**Mus musculus Phosphatidylinositol 3,4,5-trisphosphate 5-phosphatase 1 (Inpp5d)**

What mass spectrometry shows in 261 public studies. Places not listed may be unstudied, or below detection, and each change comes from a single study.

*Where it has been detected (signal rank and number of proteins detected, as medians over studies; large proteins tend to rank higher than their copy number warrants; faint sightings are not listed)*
MutuDC cells — no. 160 of 6400 (1 study)
B cells — no. 170 of 6000 (3 studies, 130 to 220)
peritoneal mast cells — no. 170 of 4700 (1 study)
γδT17 cells — no. 200 of 6100 (1 study)
spleen B cells — no. 210 of 5900 (2 studies, 200 to 230)
activated B cells — no. 280 of 7800 (2 studies, 140 to 430)
dorsal root ganglion macrophages — no. 140 of 1900 (1 study)
RAW264.7 cells (Mus musculus with Streptococcus suis) — no. 200 of 2800 (1 study)
bone marrow pro/pre-B cells — no. 240 of 4200 (1 study)
AML cells — no. 300 of 5600 (1 study)
bone marrow neutrophils — no. 260 of 4000 (3 studies, 220 to 1300)
blood basophils — no. 250 of 3700 (1 study)
mast cells — no. 370 of 6600 (1 study)
Th2 cells — no. 410 of 7200 (2 studies, 340 to 480)
blood myeloid cells — no. 380 of 6000 (1 study)
preosteoclasts — no. 390 of 5600 (1 study)
bone marrow monocytes — no. 350 of 4100 (1 study)
lymph node T cells — no. 480 of 7000 (1 study)
induced regulatory T cells — no. 370 of 3800 (1 study)
cytotoxic T cells — no. 500 of 6600 (5 studies, 410 to 610)
lung neutrophils — no. 400 of 4000 (2 studies, 380 to 420)
bone marrow inflammatory monocytes — no. 570 of 6700 (1 study)
activated CD4+ T cells — no. 510 of 4600 (2 studies, 340 to 690)
spleen — no. 630 of 6300 (12 studies, middle half 380 to 1000)
cultured microglia — no. 660 of 7000 (1 study)
blood progenitor cells — no. 740 of 8300 (1 study)
naive CD4+ T cells — no. 500 of 3500 (4 studies, 220 to 810)
naive CD8+ T cells — no. 590 of 4700 (2 studies, 540 to 630)
spinal cord macrophages — no. 780 of 8400 (1 study)
natural killer cells — no. 580 of 4600 (2 studies, 270 to 880)
peritoneal exudate cells — no. 600 of 4700 (1 study)
J774A.1 cells — no. 710 of 5900 (1 study)
lineage-negative bone marrow cells — no. 600 of 4000 (1 study)
immortalized bone marrow-derived macrophages — no. 640 of 4400 (5 studies, 480 to 1400)
T cells — no. 700 of 5100 (4 studies, 410 to 1400)
BMA3.1A7 cells — no. 730 of 5500 (1 study)
immortalized macrophages — no. 580 of 3400 (2 studies, 460 to 700)
bEnd.3 cells — no. 760 of 5300 (2 studies, 710 to 820)
CD4+ T cells — no. 820 of 6100 (9 studies, middle half 630 to 1300)
activated splenocytes — no. 780 of 5000 (1 study)
microglia — no. 840 of 5600 (10 studies, middle half 760 to 1100)
Hoxb8-derived neutrophils — no. 740 of 3900 (1 study)
bone marrow-derived macrophages — no. 710 of 3600 (13 studies, middle half 610 to 850)
marginal zone B cells — no. 850 of 4900 (1 study)
splenic marginal zone B cells — no. 850 of 4900 (1 study)
dendritic cells — no. 290 of 560 (1 study)
splenic red pulp macrophages — no. 1000 of 6400 (1 study)
liver sinusoidal endothelial cells — no. 1100 of 6500 (1 study)
RAW264.7 cells — no. 940 of 4900 (5 studies, 580 to 1100)
alveolar macrophages — no. 860 of 4000 (1 study)
pre-B cells — no. 780 of 3000 (2 studies, 640 to 910)
preMegE bone marrow progenitors — no. 940 of 4200 (1 study)
Ba/F3 cells — no. 1000 of 4900 (3 studies, 590 to 1300)
Hoxb8-derived macrophages — no. 1100 of 5100 (2 studies, 960 to 1200)
T-cell blasts — no. 980 of 4100 (1 study)
BV-2 cells — no. 1200 of 6100 (4 studies, 1100 to 2100)
preCFU-E bone marrow progenitors — no. 1100 of 4400 (1 study)
reticulocytes — no. 750 of 2000 (1 study)
Th17 cells — no. 1100 of 4600 (2 studies, 480 to 1800)
CD8+ T cells — no. 1400 of 6500 (15 studies, middle half 1000 to 1500)
forearm bone — no. 1400 of 6400 (1 study)
brain endothelial cells — no. 1300 of 5500 (3 studies, 880 to 4300)
osteoclasts — no. 1000 of 3400 (1 study)
monocytic MDSCs — no. 760 of 1900 (1 study)
bone marrow — no. 1200 of 4400 (4 studies, 700 to 1500)
femur — no. 1400 of 6200 (1 study)
spleen T cells — no. 1000 of 3300 (1 study)
bone marrow-derived dendritic cells — no. 970 of 2900 (2 studies, 960 to 980)
IMG microglial cells — no. 1600 of 7700 (2 studies, 1400 to 1900)
bone marrow-derived dendritic cells (Mus musculus with Murine coronavirus) — no. 940 of 2600 (1 study)
pelvis — no. 1500 of 6100 (1 study)
Hoxb8 progenitor cells — no. 1300 of 4800 (1 study)
thymus — no. 1700 of 7800 (3 studies, 820 to 2000)
LLC cells — no. 1400 of 5500 (1 study)
macrophages — no. 1500 of 5500 (2 studies, 1200 to 1800)
calvaria — no. 1400 of 4600 (1 study)
synovial fluid — no. 900 of 2000 (1 study)
liver endothelial cells — no. 1300 of 4100 (1 study)
N9 microglia — no. 1700 of 6300 (1 study)
forebrain — no. 1900 of 7600 (1 study)
bone marrow-derived macrophages (Mus musculus with Mycobacterium avium) — no. 1000 of 2100 (1 study)
hematopoietic progenitor cells — no. 1900 of 6600 (1 study)
activated T cells — no. 1100 of 2300 (1 study)
cecal submucosal edema — no. 1100 of 2100 (1 study)
lung tumor — no. 1900 of 5500 (1 study)
glomerular endothelial cells — no. 1600 of 4000 (1 study)
splenic CD4+ T cells — no. 1100 of 1700 (1 study)
visceral adipose tissue — no. 2400 of 8700 (1 study)
leukemia stem cells — no. 2100 of 6100 (2 studies, 200 to 4000)
gonadal white adipocytes — no. 2400 of 7600 (1 study)
glomeruli — no. 2800 of 9700 (1 study)
kidney abscess (Mus musculus with Staphylococcus aureus) — no. 1300 of 2100 (1 study)
peritoneal macrophages — no. 2400 of 6800 (1 study)
lung — no. 2400 of 6000 (16 studies, middle half 1900 to 3000)
ileum — no. 2500 of 6100 (1 study)
MH22a cells — no. 2600 of 6300 (1 study)
cortical GFP-negative cells — no. 2200 of 3900 (2 studies, 1800 to 2500)
subcutaneous adipose tissue — no. 3200 of 8700 (1 study)
thoracic aorta — no. 3100 of 7900 (1 study)
subcutaneous white adipose tissue — no. 2900 of 7100 (2 studies, 2800 to 3100)
inhibitory forebrain neurons — no. 2200 of 3800 (1 study)
cortex — no. 2900 of 6700 (1 study)
kidney glomerulus — no. 3400 of 8800 (1 study)
neuroblastoma tumor — no. 3300 of 8200 (2 studies, 3100 to 3400)
liver-recruited macrophages — no. 2600 of 4600 (1 study)
epididymal white adipose tissue — no. 3000 of 6200 (3 studies, 2500 to 4100)
colon — no. 3500 of 8200 (2 studies, 3100 to 4000)
embryonic stem cells — no. 3200 of 6600 (10 studies, middle half 2700 to 4200)
jejunum — no. 3600 of 7600 (2 studies, 2400 to 4800)
liver — no. 3400 of 6600 (18 studies, middle half 2700 to 4200)
colon (Mus musculus with Citrobacter rodentium) — no. 2900 of 4700 (1 study)
cortical astrocytes — no. 3600 of 6500 (1 study)
spinal cord — no. 3900 of 6900 (1 study)
brown adipose tissue — no. 3600 of 6100 (3 studies, 3100 to 3900)
adipose tissue — no. 3800 of 6500 (1 study)
small intestine — no. 3900 of 6900 (1 study)
diaphragm — no. 3700 of 6100 (1 study)
gonadal adipose tissue — no. 3900 of 6400 (1 study)
brain — no. 4400 of 7900 (2 studies, 4000 to 4700)
gastruloids — no. 3700 of 5500 (1 study)
proximal colon — no. 3900 of 5900 (1 study)
distal colon — no. 3900 of 6000 (1 study)
striatum — no. 4800 of 8800 (1 study)
intestine — no. 4700 of 7600 (3 studies, 2300 to 5000)
prefrontal cortex — no. 4300 of 6200 (1 study)
kidney — no. 5100 of 8100 (4 studies, 2900 to 5400)
spermatogonia — no. 4800 of 7300 (1 study)
large intestine — no. 4900 of 7300 (1 study)
stomach — no. 4900 of 7100 (1 study)
mammary xenograft tumor (Homo sapiens with Mus musculus) — no. 5500 of 8100 (1 study)
pancreas — no. 5500 of 7900 (1 study)
embryonic fibroblasts — no. 5900 of 8800 (1 study)

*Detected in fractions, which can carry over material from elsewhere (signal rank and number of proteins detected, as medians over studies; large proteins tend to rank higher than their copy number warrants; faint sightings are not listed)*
bone marrow-derived macrophages, phagosomes — no. 160 of 2100 (1 study)
bone marrow, cytoplasm — no. 370 of 7300 (1 study)
MH-S cells, extracellular vesicles — no. 280 of 4300 (1 study)
splenic dendritic cells, plasma membrane — no. 170 of 1400 (1 study)
T-cell blasts, T-cell immunological synaptosomes — no. 290 of 3300 (1 study)
spleen, integral membranes — no. 280 of 2200 (1 study)
RAW264.7 cells, phagosomes — no. 440 of 2800 (1 study)
dermal microvascular endothelial cells, extracellular vesicles — no. 500 of 3300 (1 study)
bone marrow, membranes — no. 820 of 8500 (1 study)
bone marrow-derived dendritic cells, phagosomes — no. 470 of 2300 (1 study)
T-cell blasts, exosomes — no. 620 of 3100 (1 study)
bone marrow neutrophils, neutrophil extracellular traps — no. 960 of 4600 (1 study)
small intestinal epithelial cells, cytosol — no. 1000 of 4900 (1 study)
gonadal white adipocytes, culture medium — no. 1400 of 6900 (1 study)
bone marrow neutrophils, neutrophil extracellular traps (Mus musculus with SFTS virus) — no. 1100 of 4200 (1 study)
lung, nuclear extract — no. 2200 of 7400 (1 study)

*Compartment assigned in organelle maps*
cytoplasm — liver

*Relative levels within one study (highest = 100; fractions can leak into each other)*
spleen 100, thymus 38, lung 10
cultured microglia 100, microglia 53, BV-2 cells 37
spleen 100, bone marrow 80, lung 32, subcutaneous white adipose tissue 22, down to brain 9

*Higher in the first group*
quizartinib (24 h) vs untreated — mouse Ba/F3 cells expressing FLT3-ITD with the insertion in the juxtamembrane domain — 2.3-fold (n=4)
quizartinib (24 h) vs untreated — mouse Ba/F3 cells expressing FLT3-ITD with the insertion in the tyrosine kinase domain — 2.5-fold (n=4)
midostaurin (100 nM, 24 h) vs untreated — subcellular fractions of mouse Ba/F3 cells expressing FLT3-ITD in the juxtamembrane domain — 1.7-fold (n=3)
high-fat diet vs normal chow diet — interscapular brown adipose tissue of mice — 1.6-fold (n=4)
FOXK1 overexpression vs empty vector, both activated with CD3/CD28 for 48 h — primary CD4+ T cells from mice transduced with a Foxk1 vector vs primary CD4+ T cells from mice transduced with an empty vector — 1.6-fold (n=4)
DSS colitis day 80 vs healthy — decellularized extracellular matrix of colon from mice — 2.3-fold (n=5)
lysolecithin lesion at 7 dpi vs no injection — corpus callosum of mice — quantified only in 7 dpi (n=4)
lysolecithin lesion at 14 dpi vs no injection — corpus callosum of mice — quantified only in 14 dpi (n=5)
treated vs untreated — distal colon of mice — 1.7-fold (n=8)
48 h vs 0 h — mouse embryonic stem cell-derived gastruloids — 2.2-fold (n=3)
day 4 neutrophils vs day 0 progenitors, control cells — neutrophils differentiated from mouse Hoxb8 cells for 4 days vs mouse Hoxb8 cell-derived progenitors, before differentiation — 2.4-fold (n=3)
liver-specific Uox knockout vs control — kidney of mice with hepatocyte-specific Uox deletion and control mice — 1.9-fold (n=6)
CDAHFD vs regular chow — liver of mice — 2-fold (n=6)
CCl4 vs olive oil control — liver of male C57BL/6 mice — 1.3-fold (n=3)
hepatocyte-specific Atg7 knockout vs control — cytoplasmic fraction of livers from 3-month-old C57BL/6 mice — 3.5-fold
rd10 (vehicle-treated) vs normal C57BL/6J — neural retina of mice at postnatal day 18 — quantified only in rd10 vehicle (n=4)
cerulein-induced acute pancreatitis vs sham — pancreas of mice — 1.8-fold (n=6)
treated vs untreated — proximal colon of mice — 2.2-fold (n=8)
Pkp2 conditional knockout vs control — right ventricle of mice — 1.5-fold (n=5)
spared nerve injury vs sham surgery, 14 days after — sciatic nerve of 4-week-old male mice — 1.6-fold (n=6)
imiquimod with vehicle gel vs vehicle gel only — back skin of adult mice — 2.7-fold (n=6)
4 weeks vs 1 week of age — spleen of C57BL/6J mice — 2.1-fold (n=10)
high-fat diet vs control diet — visceral white adipose tissue of adult male C57BL/6 mice — quantified only in HFD (n=6)

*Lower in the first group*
TLR9 ligand added vs none, in wild-type B cells stimulated with anti-IgM and anti-CD40 — splenic CD23+ B cells from mice, purified and stimulated in vitro — 1.3-fold (n=4)
anti-IgM (40 h) vs naive — B cells purified from lymph nodes of adult C57BL/6 mice — 2.1-fold (n=3)
anti-IgM + anti-CD40 (40 h) vs naive — B cells purified from lymph nodes of adult C57BL/6 mice — 2.8-fold (n=3)
anti-IgM + anti-CD40 + IL-4 (40 h) vs naive — B cells purified from lymph nodes of adult C57BL/6 mice — 2-fold (n=3)
anti-IgM + IL-4 (40 h) vs naive — B cells purified from lymph nodes of adult C57BL/6 mice — 1.7-fold (n=3)
CD3/CD28 stimulation for 48 h vs not stimulated, Foxk1 knockout — CD8+ T cells from wild-type mice — 1.9-fold (n=4)
72 h vs 0 h — mouse embryonic stem cell-derived gastruloids — 1.6-fold (n=3)
96 h vs 0 h — mouse embryonic stem cell-derived gastruloids — quantified only in 0 h (n=3)
120 h vs 0 h — mouse embryonic stem cell-derived gastruloids — 2.9-fold (n=3)
LPS (6 h) vs untreated — immortalized mouse macrophages (wild type) — 1.6-fold (n=3)
LPS (24 h) vs untreated — immortalized mouse macrophages (wild type) — 1.8-fold (n=3)
LPS (6 h) vs untreated, in MARCKS knockout cells — immortalized mouse macrophages with CRISPR MARCKS knockout — 1.6-fold (n=3)
LPS (24 h) vs untreated, in MARCKS knockout cells — immortalized mouse macrophages with CRISPR MARCKS knockout — 2-fold (n=3)
high-fat diet-induced obesity vs chow-fed control — inguinal white adipose tissue of adult male C57BL/6J mice — 2.3-fold (n=5)
wild-type Citrobacter rodentium infection vs uninfected — intestinal epithelial cells isolated from the colon of mice — 1.4-fold (n=2)
IgE and IL-33 vs untreated — cultured primary mouse mast cells — 1.6-fold (n=4)
24 h activation with anti-CD3/CD28 vs resting, young mice — naive CD4+ T cells purified from spleens of mice — 1.8-fold (n=3)
cold (5 °C) vs thermoneutral (30 °C), 3 weeks — subcutaneous white adipose tissue of male C57BL/6J mice — 1.8-fold (n=5)

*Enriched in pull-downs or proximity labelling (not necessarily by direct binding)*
TurboID-expressing cells vs untransduced cells, both with biotin and PBS — streptavidin pull-downs of biotinylated proteins from BV-2 mouse microglia expressing TurboID alone vs streptavidin pull-downs of biotinylated proteins from untransduced BV-2 mouse microglia — 110-fold (n=3)
LAT-OST pull-down vs wild-type control pull-down, both stimulated for 30 s — Strep-Tactin pull-downs from long-term in vitro expanded primary mouse CD4+ T cells — 2400-fold (n=3)
CD6-Strep-tag pull-down vs untagged wild-type control, both unstimulated — Strep-Tactin pull-downs from long-term expanded primary CD4+ T cells of C57BL/6 mice — 4.9-fold (n=5)
CD6-Strep-tag pull-down vs untagged wild-type control, both stimulated 30 s with anti-CD3 and anti-CD4 — Strep-Tactin pull-downs from long-term expanded primary CD4+ T cells of C57BL/6 mice — 51-fold (n=11)
CD6-Strep-tag pull-down vs untagged wild-type control, both treated 300 s with pervanadate — Strep-Tactin pull-downs from long-term expanded primary CD4+ T cells of C57BL/6 mice — 64-fold (n=9)
FLAG-Eif4a2 PTC pull-down vs empty FLAG vector — anti-FLAG pull-downs from Eif4a2-knockout mouse embryonic stem cells — quantified only in Eif4a2 PTC (n=3)
biotin added vs no biotin, after yeast cell uptake — streptavidin pull-downs from mouse MuTuDC dendritic cells expressing TurboID-IRAP — 2.9-fold (n=4)
CD5 pull-down from wild-type vs Cd5-knockout thymocytes, both pervanadate-treated — anti-CD5 pull-downs from mouse thymocytes — 11-fold (n=8)

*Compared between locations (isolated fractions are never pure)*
isolated brain endothelial cells vs full brain tissue — Mus musculus — 17-fold higher (n=4)
cTECs vs mTECs — Mus musculus — 1.9-fold lower (n=3)
lung vs kidney — Mus musculus — quantified only in lung (n=3)
lung vs liver, ZT7 — Mus musculus nuclear extract — 3.7-fold higher (n=3)
lung vs liver, ZT10 — Mus musculus nuclear extract — 3.3-fold higher (n=3)
sorted mast cells vs total peritoneal exudate cells — Mus musculus — 4.4-fold higher (n=6)
podocytes vs endothelial cells — Mus musculus — 2.6-fold lower (n=5)
TIS vs parental cell lysate — Mus musculus T-cell blasts — 7.5-fold higher (n=3)
exosomes vs parental cell lysate — Mus musculus T-cell blasts — 3.8-fold higher (n=3)
TIS vs parental cell lysate — Mus musculus T-cell blasts — 6.8-fold higher (n=3)
thymus vs spleen — Mus musculus — 2.8-fold lower (n=3)

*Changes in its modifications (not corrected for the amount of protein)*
S1038 phosphorylation (Q9ES52): TrkC D240A;D242A knock-in vs wild type — hippocampus of 4-week-old mice — 1.4-fold higher (n=4)
S1161 phosphorylation (Q9ES52): ruxolitinib and EPO vs EPO alone, wild-type JAK2 — mouse Ba/F3 pro-B cells expressing JAK2 — 2.3-fold lower (n=4)
S246 phosphorylation (Q9ES52): MEK inhibitor vs DMSO — mouse Ba/F3 pro-B cells expressing JAK2 V617F — 3.1-fold lower (n=4)
S246 phosphorylation (Q9ES52): Ybx1 shRNA knockdown vs non-targeting shRNA — mouse Ba/F3 pro-B cells expressing JAK2 V617F — 1.8-fold lower (n=4)
S246 phosphorylation (Q9ES52): quizartinib (24 h) vs untreated — mouse Ba/F3 cells expressing FLT3-ITD with the insertion in the juxtamembrane domain — 4.9-fold higher (n=4)
S260 phosphorylation (Q9ES52): JAK2 V617F vs wild-type JAK2, both untreated — mouse Ba/F3 pro-B cells expressing JAK2 — 1.5-fold higher (n=4)
S260 phosphorylation (Q9ES52): quizartinib (24 h) vs untreated — mouse Ba/F3 cells expressing FLT3-ITD with the insertion in the juxtamembrane domain — 3.8-fold higher (n=4)
S775 phosphorylation (Q9ES52): JAK2 V617F vs wild-type JAK2, both untreated — mouse Ba/F3 pro-B cells expressing JAK2 — quantified only in V617F untreated (n=4)
S889 phosphorylation (Q9ES52): EPO vs untreated, wild-type JAK2 — mouse Ba/F3 pro-B cells expressing JAK2 — 4.3-fold higher (n=4)
S972 phosphorylation (Q9ES52): JAK2 V617F vs wild-type JAK2, both untreated — mouse Ba/F3 pro-B cells expressing JAK2 — 1.8-fold higher (n=4)
S972 phosphorylation (Q9ES52): ruxolitinib and EPO vs EPO alone, wild-type JAK2 — mouse Ba/F3 pro-B cells expressing JAK2 — 1.7-fold lower (n=4)
S972 phosphorylation (Q9ES52): quizartinib (24 h) vs untreated — mouse Ba/F3 cells expressing FLT3-ITD with the insertion in the juxtamembrane domain — 1.9-fold higher (n=4)
S972 phosphorylation (Q9ES52): 72 h of epiblast-like cell induction vs untreated — mouse embryonic stem cells (E14TG2a) differentiated towards epiblast-like cells — 3.6-fold lower (n=4)
T964 phosphorylation (Q9ES52): JAK2 V617F vs wild-type JAK2, both untreated — mouse Ba/F3 pro-B cells expressing JAK2 — 2-fold higher (n=4)
T964 phosphorylation (Q9ES52): EPO vs untreated, wild-type JAK2 — mouse Ba/F3 pro-B cells expressing JAK2 — 1.6-fold higher (n=4)
T964 phosphorylation (Q9ES52): quizartinib (24 h) vs untreated — mouse Ba/F3 cells expressing FLT3-ITD with the insertion in the juxtamembrane domain — 1.5-fold higher (n=4)
T964 phosphorylation (Q9ES52): 72 h of epiblast-like cell induction vs untreated — mouse embryonic stem cells (E14TG2a) differentiated towards epiblast-like cells — 2.5-fold lower (n=4)
Y868 phosphorylation (Q9ES52): TCR stimulation (15 s) vs unstimulated — short-term expanded primary CD4+ T cells from mouse lymph nodes and spleen — 4.4-fold higher (n=3)
Y868 phosphorylation (Q9ES52): TCR stimulation (120 s) vs unstimulated — short-term expanded primary CD4+ T cells from mouse lymph nodes and spleen — 2.4-fold higher (n=3)